Title: C10orf70, Chromosome 10 open reading frame 70, isoform CRA_b, Homo sapiens

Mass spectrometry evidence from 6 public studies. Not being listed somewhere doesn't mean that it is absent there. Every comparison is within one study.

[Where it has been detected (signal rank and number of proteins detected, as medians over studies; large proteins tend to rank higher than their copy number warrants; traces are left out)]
craniopharyngioma | rank 590 of 5300 (1 study)
liver microtissues | rank 660 of 1300 (1 study)
T2 cells | rank 1600 of 4700 (1 study)
AML cells | rank 2900 of 5700 (1 study)
coronary artery smooth muscle cells | rank 2400 of 3600 (2 studies, 2200 to 2700)